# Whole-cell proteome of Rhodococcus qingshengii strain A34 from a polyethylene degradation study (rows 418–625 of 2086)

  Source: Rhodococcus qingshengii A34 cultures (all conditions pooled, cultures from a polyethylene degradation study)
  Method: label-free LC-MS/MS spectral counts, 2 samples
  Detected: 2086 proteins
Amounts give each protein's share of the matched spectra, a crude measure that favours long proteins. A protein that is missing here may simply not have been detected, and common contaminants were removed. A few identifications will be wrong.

Id	Protein	Abundance (ppm)	Seen in
1661425.20.peg.4371	hypothetical protein	620	2/2
1661425.20.peg.4817	Protein disulfide oxidoreductase	620	2/2
1661425.20.peg.175	Sulfur metabolism protein SseC	620	2/2
1661425.20.peg.5875	Tellurium resistance protein TerD	620	2/2
1661425.20.peg.4697	Glutamate N-acetyltransferase (EC 2.3.1.35) @ N-acetylglutamate synthase (EC 2.3.1.1)	620	2/2
1661425.20.peg.7200	Methylmalonyl-CoA epimerase (EC 5.1.99.1) @ Ethylmalonyl-CoA epimerase	620	2/2
1661425.20.peg.3245	Cysteinyl-tRNA synthetase (EC 6.1.1.16)	620	2/2
1661425.20.peg.4877	Translation elongation factor LepA	610	2/2
1661425.20.peg.1411	Polyphosphate kinase (EC 2.7.4.1)	610	2/2
1661425.20.peg.4680	Excinuclease ABC subunit A	610	2/2
1661425.20.peg.1338	NAD synthetase (EC 6.3.1.5)	610	2/2
1661425.20.peg.5751	FIG00810015: hypothetical protein	600	2/2
1661425.20.peg.1689	Uncharacterized metalohydrolase SCO3582	600	2/2
1661425.20.peg.2725	Putative oxidoreductase	600	2/2
1661425.20.peg.2499	Dihydroorotase (EC 3.5.2.3)	600	2/2
1661425.20.peg.4274		600	1/2
1661425.20.peg.7019		600	2/2
1661425.20.peg.4710	Tyrosyl-tRNA synthetase (EC 6.1.1.1)	600	2/2
1661425.20.peg.3829	3-oxo-5,6-dehydrosuberyl-CoA semialdehyde dehydrogenase (EC 1.2.1.91) / 2-oxepin-2(3H)-ylideneacetyl-CoA hydrolase (EC 3.3.2.12)	600	2/2
1661425.20.peg.1476	Uridylate kinase (EC 2.7.4.22)	600	2/2
1661425.20.peg.2542	OpcA, an allosteric effector of glucose-6-phosphate dehydrogenase, actinobacterial	600	2/2
1661425.20.peg.6451	Homoserine dehydrogenase (EC 1.1.1.3)	600	2/2
1661425.20.peg.5860	Lysine 2-monooxygenase (EC 1.13.12.2)	590	2/2
1661425.20.peg.6222	hypothetical protein	590	2/2
1661425.20.peg.2409	Acyl-CoA thioesterase II (EC 3.1.2.-)	590	2/2
1661425.20.peg.1669		590	2/2
1661425.20.peg.3561	Oxidoreductase, short-chain dehydrogenase/reductase family	590	2/2
1661425.20.peg.5648	Hypothetical, related to broad specificity phosphatases COG0406	590	2/2
1661425.20.peg.441	Putative oxidoreductase	590	2/2
1661425.20.peg.5749	dNTP triphosphohydrolase, broad substrate specificity	580	2/2
1661425.20.peg.1006	Tryptophanyl-tRNA synthetase (EC 6.1.1.2)	580	2/2
1661425.20.peg.7101	GDP-mannose 4,6-dehydratase (EC 4.2.1.47)	580	1/2
1661425.20.peg.4703	Argininosuccinate lyase (EC 4.3.2.1)	580	2/2
1661425.20.peg.2186	MurA regulator CwlM implicated in cell wall metabolism and antibiotic tolerance	580	2/2
1661425.20.peg.1349	Ribonucleotide reductase of class Ib (aerobic), beta subunit (EC 1.17.4.1)	580	2/2
1661425.20.peg.1767	Enoyl-CoA hydratase [isoleucine degradation] (EC 4.2.1.17) / 3-hydroxyacyl-CoA dehydrogenase (EC 1.1.1.35) / 3-hydroxybutyryl-CoA epimerase (EC 5.1.2.3)	570	2/2
1661425.20.peg.6559	hypothetical protein	570	2/2
1661425.20.peg.2508	DNA-directed RNA polymerase omega subunit (EC 2.7.7.6)	570	2/2
1661425.20.peg.4871	SSU ribosomal protein S20p	570	2/2
1661425.20.peg.2398	FIG049476: HIT family protein	570	2/2
1661425.20.peg.523	N5,N10-methylenetetrahydromethanopterin reductase-related protein	570	2/2
1661425.20.peg.2184	Chromosome (plasmid) partitioning protein ParB	570	2/2
1661425.20.peg.1430	Ribonuclease III (EC 3.1.26.3)	570	2/2
1661425.20.peg.153	Aspartyl aminopeptidase (EC 3.4.11.21)	570	2/2
1661425.20.peg.2417	Probable transcriptional regulatory protein YebC	570	2/2
1661425.20.peg.4460	Quinone oxidoreductase (EC 1.6.5.5)	560	2/2
1661425.20.peg.2266	DNA translocase FtsK	560	2/2
1661425.20.peg.5718	Malonyl CoA-acyl carrier protein transacylase (EC 2.3.1.39)	560	2/2
1661425.20.peg.4283	Alanine transaminase (EC 2.6.1.2)	560	2/2
1661425.20.peg.193	Phosphate transport system regulatory protein PhoU	560	2/2
1661425.20.peg.2196	CCA tRNA nucleotidyltransferase (EC 2.7.7.72)	560	2/2
1661425.20.peg.4861	Carbon monoxide oxidation accessory protein CoxD	560	2/2
1661425.20.peg.5752	Dolichol-phosphate mannosyltransferase (EC 2.4.1.83)	560	2/2
1661425.20.peg.3060	Dihydrodipicolinate synthase family	560	2/2
1661425.20.peg.5087	Putative oxidoreductase	560	2/2
1661425.20.peg.2178	RNA-binding protein Jag	560	2/2
1661425.20.peg.5594	hypothetical protein	560	2/2
1661425.20.peg.1741	Putative amidotransferase similar to cobyric acid synthase	550	2/2
1661425.20.peg.2385	Peptide-methionine (R)-S-oxide reductase MsrB (EC 1.8.4.12)	550	2/2
1661425.20.peg.6448	hypothetical protein	550	2/2
1661425.20.peg.1410	Putative MutT-family protein	550	2/2
1661425.20.peg.4686	LSU ribosomal protein L35p	550	2/2
1661425.20.peg.2491	3-dehydroquinate synthase (EC 4.2.3.4)	550	2/2
1661425.20.peg.1179	hypothetical protein	550	2/2
1661425.20.peg.4403	Rhodanese-related sulfurtransferase	550	2/2
1661425.20.peg.1235	Cell-division-associated, ABC-transporter-like signaling protein FtsX	550	2/2
1661425.20.peg.2522	6,7-dimethyl-8-ribityllumazine synthase (EC 2.5.1.78)	550	2/2
1661425.20.peg.2015	Superoxide dismutase	550	2/2
1661425.20.peg.717	Ferrous iron transport periplasmic protein EfeO, contains peptidase-M75 domain and (frequently) cupredoxin-like domain	550	2/2
1661425.20.peg.6419	Branched-chain acyl-CoA dehydrogenase (EC 1.3.99.12) @ Acyl-CoA dehydrogenase (EC 1.3.8.1), Mycobacterial subgroup FadE9	540	2/2
1661425.20.peg.2682	Pup ligase PafA, possible component of postulated heterodimer PafA-PafA'	540	2/2
1661425.20.peg.1530	NADPH-dependent mycothiol reductase Mtr	540	2/2
1661425.20.peg.902	Glutamine--fructose-6-phosphate aminotransferase [isomerizing] (EC 2.6.1.16)	540	2/2
1661425.20.peg.6227	hypothetical protein	530	2/2
1661425.20.peg.2194	FIG01967133: Putative secreted protein	530	2/2
1661425.20.peg.2355	hypothetical protein	530	2/2
1661425.20.peg.3297	hypothetical protein	530	2/2
1661425.20.peg.1234	Cell-division-associated, ABC-transporter-like signaling protein FtsE	530	2/2
1661425.20.peg.3827	Enoyl-CoA hydratase (EC 4.2.1.17)	530	2/2
1661425.20.peg.6180	hypothetical protein	530	2/2
1661425.20.peg.3249	hypothetical protein	530	2/2
1661425.20.peg.2011	Putative monooxygenase	530	2/2
1661425.20.peg.1395	hypothetical protein	530	2/2
1661425.20.peg.1919	hypothetical protein	530	2/2
1661425.20.peg.1406	Transcriptional regulator, IclR family	530	2/2
1661425.20.peg.2145	Serine/threonine-protein kinase PknB (EC 2.7.11.1)	530	2/2
1661425.20.peg.4842	Nucleoside diphosphate kinase (EC 2.7.4.6)	530	2/2
1661425.20.peg.2527	Sporulation transcription regulator WhiA	530	2/2
1661425.20.peg.4214	Cold shock protein of CSP family	530	2/2
1661425.20.peg.672	Peptide chain release factor 3	530	2/2
1661425.20.peg.1647	Dipeptide ABC transporter, ATP-binding protein DppD (TC 3.A.1.5.2)	530	2/2
1661425.20.peg.5123	Aldehyde dehydrogenase (EC 1.2.1.3)	520	2/2
1661425.20.peg.582	4-aminobutyraldehyde dehydrogenase (EC 1.2.1.19)	520	2/2
1661425.20.peg.6450	Diaminopimelate decarboxylase (EC 4.1.1.20)	520	2/2
1661425.20.peg.4399	Formate-dependent phosphoribosylglycinamide formyltransferase	520	2/2
1661425.20.peg.5148	Methylcrotonyl-CoA carboxylase biotin-containing subunit (EC 6.4.1.4)	520	2/2
1661425.20.peg.6931	Glycosyltransferase	510	2/2
1661425.20.peg.6192	hypothetical protein	510	2/2
1661425.20.peg.2684	Proteasome subunit alpha (EC 3.4.25.1), bacterial	510	2/2
1661425.20.peg.1257	Probable serine/threonine-protein kinase pknH (EC 2.7.11.1)	510	2/2
1661425.20.peg.1443	KH domain RNA binding protein YlqC	510	2/2
1661425.20.peg.5607	hypothetical protein	510	2/2
1661425.20.peg.4700	Ornithine carbamoyltransferase (EC 2.1.3.3)	510	2/2
1661425.20.peg.998	Homoserine O-acetyltransferase (EC 2.3.1.31)	510	2/2
1661425.20.peg.6073	5,10-methylenetetrahydrofolate reductase (EC 1.5.1.20)	510	2/2
1661425.20.peg.7076	ABC-type Mn/Zn transport systems, ATPase component	510	2/2
1661425.20.peg.4721	Nicotinate phosphoribosyltransferase (EC 6.3.4.21)	510	2/2
1661425.20.peg.410	L-glyceraldehyde 3-phosphate reductase	510	2/2
1661425.20.peg.4924	hypothetical protein	510	2/2
1661425.20.peg.225	Allantoicase (EC 3.5.3.4)	510	2/2
1661425.20.peg.4436	Acetate kinase (EC 2.7.2.1)	510	2/2
1661425.20.peg.7338	Lipoyl synthase (EC 2.8.1.8)	510	1/2
1661425.20.peg.2995	Phosphoribosylamine--glycine ligase (EC 6.3.4.13)	510	2/2
1661425.20.peg.346	DNA repair helicase	510	2/2
1661425.20.peg.825	7,8-didemethyl-8-hydroxy-5-deazariboflavin synthase subunit 1 / 7,8-didemethyl-8-hydroxy-5-deazariboflavin synthase subunit 2	500	2/2
1661425.20.peg.2590	Methylmalonyl-CoA mutase small subunit, MutA (EC 5.4.99.2)	500	2/2
1661425.20.peg.630	Methionyl-tRNA synthetase (EC 6.1.1.10)	500	2/2
1661425.20.peg.6038	Asparagine synthetase [glutamine-hydrolyzing] (EC 6.3.5.4) AsnB	500	2/2
1661425.20.peg.4673	hypothetical protein	500	2/2
1661425.20.peg.6546	hypothetical protein	500	2/2
1661425.20.peg.3247	2-C-methyl-D-erythritol 4-phosphate cytidylyltransferase (EC 2.7.7.60)	490	2/2
1661425.20.peg.6822	hypothetical protein	490	2/2
1661425.20.peg.1661	FIG00820727: hypothetical protein	490	2/2
1661425.20.peg.1917	Quinone oxidoreductase (EC 1.6.5.5)	490	2/2
1661425.20.peg.2290	tRNA-i(6)A37 methylthiotransferase (EC 2.8.4.3)	490	2/2
1661425.20.peg.6226	hypothetical protein	490	2/2
1661425.20.peg.1415	D-alanine--D-alanine ligase (EC 6.3.2.4)	490	2/2
1661425.20.peg.4527	Phosphoribosylformimino-5-aminoimidazole carboxamide ribotide isomerase (EC 5.3.1.16) @ Acting phosphoribosylanthranilate isomerase (EC 5.3.1.24)	490	2/2
1661425.20.peg.5129	hypothetical protein	490	2/2
1661425.20.peg.6582	Phosphatidylserine decarboxylase (EC 4.1.1.65)	490	2/2
1661425.20.peg.3251	hypothetical protein	490	2/2
1661425.20.peg.5573	Formyltetrahydrofolate deformylase (EC 3.5.1.10)	490	2/2
1661425.20.peg.2541	6-phosphogluconolactonase (EC 3.1.1.31), eukaryotic type	490	2/2
1661425.20.peg.6919	Glycosyltransferase	490	2/2
1661425.20.peg.1003	Exodeoxyribonuclease III (EC 3.1.11.2)	490	2/2
1661425.20.peg.1535	ChlI component of cobalt chelatase involved in B12 biosynthesis / ChlD component of cobalt chelatase involved in B12 biosynthesis	490	2/2
1661425.20.peg.2614	NADH dehydrogenase (EC 1.6.99.3)	490	2/2
1661425.20.peg.6422		490	2/2
1661425.20.peg.2558		490	2/2
1661425.20.peg.647		490	2/2
1661425.20.peg.1788	Aspartate transaminase (EC 2.6.1.1)	490	2/2
1661425.20.peg.2311	ATP-dependent helicase HrpA	480	2/2
1661425.20.peg.1419	Uracil-DNA glycosylase, family 1 (EC 3.2.2.27)	480	2/2
1661425.20.peg.6558	Peptide deformylase (EC 3.5.1.88)	480	2/2
1661425.20.peg.4636	Alkyl hydroperoxide reductase subunit C-like protein	480	2/2
1661425.20.peg.3776	ABC transporter, ATP-binding protein	480	2/2
1661425.20.peg.3063	Oxidoreductase	480	2/2
1661425.20.peg.5604	hypothetical protein	480	2/2
1661425.20.peg.4679	MBL-fold metallo-hydrolase superfamily	480	2/2
1661425.20.peg.598	Probable secreted or membrane serine protease Rv0983	480	2/2
1661425.20.peg.2004	Bacterial non-heme ferritin (EC 1.16.3.2)	480	2/2
1661425.20.peg.2727	hypothetical protein	480	2/2
1661425.20.peg.5009	Naphthoate synthase (EC 4.1.3.36)	480	2/2
1661425.20.peg.2698	Rhodanese domain protein UPF0176, Actinobacterial subgroup	470	2/2
1661425.20.peg.6824	hypothetical protein	470	2/2
1661425.20.peg.1429	LSU ribosomal protein L32p @ LSU ribosomal protein L32p, zinc-dependent	470	2/2
1661425.20.peg.190	Urease accessory protein UreG	470	2/2
1661425.20.peg.898	Phosphoglucosamine mutase (EC 5.4.2.10)	470	2/2
1661425.20.peg.2055	Probable pyruvate carboxylase	470	2/2
1661425.20.peg.754	hypothetical protein	470	2/2
1661425.20.peg.1118	N5-carboxyaminoimidazole ribonucleotide synthase (EC 6.3.4.18)	470	2/2
1661425.20.peg.2172	Chromosomal replication initiator protein DnaA	470	2/2
1661425.20.peg.389	Glycerol kinase (EC 2.7.1.30)	470	2/2
1661425.20.peg.4264		470	2/2
1661425.20.peg.1413	Glycerol-3-phosphate dehydrogenase	460	2/2
1661425.20.peg.4723	Transcriptional regulator	460	2/2
1661425.20.peg.837	Hypothetical, related to broad specificity phosphatases COG0406	460	2/2
1661425.20.peg.158	Uncharacterized protein MSMEG_5817	460	2/2
1661425.20.peg.2497	Pyrimidine operon regulatory protein PyrR	460	2/2
1661425.20.peg.4304	Heat shock protein GrpE	460	2/2
1661425.20.peg.4915	GTP cyclohydrolase I (EC 3.5.4.16) type 1	460	2/2
1661425.20.peg.6053	Cell wall-associated hydrolases (invasion-associated proteins)	460	2/2
1661425.20.peg.2548	hypothetical protein	460	2/2
1661425.20.peg.4689	Phenylalanyl-tRNA synthetase alpha chain (EC 6.1.1.20)	460	2/2
1661425.20.peg.2043	3-hydroxyacyl-CoA dehydrogenase	460	2/2
1661425.20.peg.5951	Adenosine deaminase (EC 3.5.4.4)	460	2/2
1661425.20.peg.5000	hypothetical protein	460	2/2
1661425.20.peg.2572	MoxR-like ATPase in aerotolerance operon	450	2/2
1661425.20.peg.5645	Fatty-acyl-CoA oxidase (EC 1.3.3.6), related to yeast fatty acid beta-oxidation enzyme POX1	450	2/2
1661425.20.peg.1130	lipolytic enzyme, G-D-S-L family	450	2/2
1661425.20.peg.2307	SOS-response repressor and protease LexA (EC 3.4.21.88)	440	2/2
1661425.20.peg.3946	hypothetical protein	440	2/2
1661425.20.peg.2723	Phospholipid-binding protein	440	2/2
1661425.20.peg.1387	6-phosphofructokinase (EC 2.7.1.11)	440	2/2
1661425.20.peg.1468	Iron utilization protein	440	2/2
1661425.20.peg.2583	Uncharacterized protien SCO2557	440	2/2
1661425.20.peg.3658	hypothetical protein	440	2/2
1661425.20.peg.4909	Ketopantoate reductase PanG (EC 1.1.1.169)	440	2/2
1661425.20.peg.1646	hypothetical protein	440	2/2
1661425.20.peg.6661	hypothetical protein	440	2/2
1661425.20.peg.6035	Iron-sulfur cluster insertion protein SCO2161	440	2/2
1661425.20.peg.2547	Quinone oxidoreductase (EC 1.6.5.5)	440	2/2
1661425.20.peg.3055	Glucosamine-6-phosphate deaminase (EC 3.5.99.6)	440	2/2
1661425.20.peg.4705	FIG002473: Protein YcaR in KDO2-Lipid A biosynthesis cluster	440	2/2
1661425.20.peg.188	Urease alpha subunit (EC 3.5.1.5)	440	2/2
1661425.20.peg.2690	Bacterial proteasome-activating AAA-ATPase (PAN)	440	2/2
1661425.20.peg.1679	MBL-fold metallo-hydrolase superfamily	440	2/2
1661425.20.peg.5796	Ferredoxin--sulfite reductase, actinobacterial type (EC 1.8.7.1)	440	2/2
1661425.20.peg.57	Metallopeptidase	440	2/2
1661425.20.peg.2603	ATP-dependent RNA helicase	430	2/2
1661425.20.peg.3121	3-ketoacyl-CoA thiolase (EC 2.3.1.16) @ Acetyl-CoA acetyltransferase (EC 2.3.1.9)	430	2/2
1661425.20.peg.1213	putative membrane protein	430	2/2
1661425.20.peg.4810	Hemoglobin-like protein HbO	420	2/2
1661425.20.peg.2734	hypothetical protein	420	2/2
1661425.20.peg.3087	hypothetical protein	420	2/2
1661425.20.peg.2139	FIG00824290: FHA domain protein	420	2/2
1661425.20.peg.2959	Transcriptional regulator, GntR family domain / Aspartate aminotransferase (EC 2.6.1.1)	420	2/2
1661425.20.peg.6259	hypothetical protein	420	2/2